DEK2 (DEK domain-containing chromatin-associated protein 2), Arabidopsis thaliana [Q84JB7]

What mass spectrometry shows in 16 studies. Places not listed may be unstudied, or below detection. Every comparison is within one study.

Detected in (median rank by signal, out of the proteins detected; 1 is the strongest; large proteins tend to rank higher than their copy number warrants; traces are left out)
- whole plant	no. 2500 of 8500 (2 studies, 1300 to 3700)
- cultured cells	no. 2100 of 5100 (2 studies, 2000 to 2300)
- seed	no. 2700 of 7800 (1 study)
- root	no. 2700 of 7600 (3 studies, 1600 to 4800)
- mature pollen	no. 2200 of 3700 (1 study)
- seedling	no. 2700 of 4900 (6 studies, 1800 to 3500)

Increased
- carbon starvation vs control with carbon — Arabidopsis thaliana Col-0 plants — 1.8-fold (n=4)
- nitrogen starvation vs control with nitrogen, in atg5 knockout — Arabidopsis thaliana plants — 2.2-fold (n=4)
- nitrogen starvation vs control with nitrogen, in atg7 knockout — Arabidopsis thaliana plants — 2.8-fold (n=4)
- nitrogen starvation vs control with nitrogen, in atg8 nine-gene mutant — Arabidopsis thaliana plants — 14-fold (n=4)

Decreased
- Cvi-0 vs Col-0, imbibed seeds, monosomal fraction — seeds of Arabidopsis thaliana accession Cvi-0 vs seeds of Arabidopsis thaliana accession Col-0 — 3.2-fold (n=3)
- 24 h white light vs 0 h (etiolated) — whole seedlings of Arabidopsis thaliana Col-0 grown 3 days in the dark — 1.6-fold (n=3)
- 96 h white light vs 0 h (etiolated) — whole seedlings of Arabidopsis thaliana Col-0 grown 3 days in the dark — 1.7-fold (n=3)
- nitrogen starvation vs control with nitrogen — Arabidopsis thaliana Col-0 plants — 7.7-fold (n=4)

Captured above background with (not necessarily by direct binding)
- histone H2B-TurboID pull-down vs nuclear TurboID-YFP control — biotin-labelled streptavidin pull-downs from transgenic Arabidopsis thaliana seedlings expressing nuclear TurboID-YFP — 2.7-fold (n=3)